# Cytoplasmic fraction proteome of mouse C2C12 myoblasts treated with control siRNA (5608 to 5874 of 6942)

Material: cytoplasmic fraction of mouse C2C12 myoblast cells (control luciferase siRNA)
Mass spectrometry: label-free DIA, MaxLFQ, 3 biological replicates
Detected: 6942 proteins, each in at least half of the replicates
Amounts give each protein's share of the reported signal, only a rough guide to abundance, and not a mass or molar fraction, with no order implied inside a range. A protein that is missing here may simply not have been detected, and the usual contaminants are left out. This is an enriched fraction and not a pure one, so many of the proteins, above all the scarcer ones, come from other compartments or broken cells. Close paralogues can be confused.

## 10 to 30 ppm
Abhd17b
Abraxas1
Adgrl2
Adgrl3
Afap1l2
Agpat5
Agtpbp1
Akt3
Aktip
Ammecr1l
Ano8
Aox1
Ap5b1
As3mt
Asap2
Atg9a
B3galt6
Bach1
Bbs2
Bdh1
Bmal1
Bmp1
Bmpr1a
C9orf72
Ccdc8
Ccnb2
Cdan1
Cep85
Champ1
Chd2
Chd9
Chpf
Chsy1
Cib1
Cibar1
Clock
Clspn
Cobl
Col6a2
Crtc2
Cstpp1
Cuedc1
Cwc25
Cyb5r4
Dcxr
Ddx11
Ddx54
Decr2
Depdc7
Dhdds
Dhtkd1
Dmap1
Dop1b
Dpf2
Dtx3
Dusp12
Dxo
Dync2i1
Endov
Epb41l5
Epha1
Ercc1
Ercc2
Ess2
Ext1
Ezh2
F2r
Fam111a
Fam20a
Fbn1
Fbxl3
Fbxo38
Fbxw11
Fbxw9
Fchsd1
Fhod3
Fnip1
Frmd6
Fundc1
Furin
Gas2l1
Gnptg
Gorab
Gorasp1
Gpn3
Hnrnph3
Ids
Jcad
Jun
Jund
Kat8
Katnal1
Kif20b
Kif5c
Klc3
Klf5
Klhl25
Knl1
Lactb
Lamtor5
Large1
Larp1b
Limk1
Loxl3
Lrrc1
Lrrc8d
Lrrc8e
Lrrk1
Map2k5
Mapda
Masp1
Mcrip1
Med16
Med24
Med27
Megf8
Men1
Mettl27
Mpp2
Mtg1
Mto1
Mtrfr
Mtx2
Myod1
Naf1
Nbeal2
Ndst1
Ndufa7
Ndufaf3
Nf2
Nherf2
Nhsl1
Nifk
Nipbl
Nkap
Nol10
Numa1
Ogdhl
Oplah
P2rx7
P3h3
Parl
Pcgf2
Pde2a
Pde3b
Pdk2
Pdrg1
Pex13
Pex16
Pgap1
Phf10
Pik3cb
Pik3r2
Pip5k1a
Pkp4
Plekhh3
Polr1b
Polr3a
Prp4k
Prxl2a
Ptov1
Ptpn13
Ptprj
Pwp2
Q91WD4 (UPF0415 protein C7orf25 homolog)
R3hdm4
Rab27a
Rad51
Rad54b
Rbl2
Rbm12b2
Rbm28
Rchy1
Recql
Retreg2
Retsat
Rgl3
Rnf123
Rnf31
Rnf7
Rp2
Rpap2
Rps6kc1
Rpusd2
Rpusd4
Runx3
Sbf2
Scap
Sec11c
Serinc3
Setd2
Shc2
Sik2
Ska3
Slc20a1
Slc25a30
Slc7a1
Slc7a6
Smad3
Snn
Snx14
Snx16
Snx21
Spen
Sppl2b
Spry2
Stard4
Stat5b
Stk16
Stk38l
Sun1
Surf6
Svil
Syde1
Syne3
Tada1
Taf6l
Tcp11l2
Tecpr1
Tesk2
Tgfbrap1
Tgm2
Thap12
Thnsl1
Tmcc3
Tmem129
Tmem209
Tmod1
Tnfaip3
Tom1l1
Tor4a
Tox4
Trappc10
Trim27
Trub2
Tsen15
Tsen54
Ttc28
Ttc8
Ubtd1
Uhrf1bp1
Usp1
Utp20
Vma22
Wdr19
Wdr41
Wdr83
Wdsub1
Wsb2
Xlr
Xylb
Ythdc1
Zc3h4
Zdhhc21
Zdhhc3
Zfand1
Zfp266
Zfp638
Zfp827
Zfp91
Zfr
Zftraf1
Zkscan3
Znf143
Znf277
Znf326
Znf511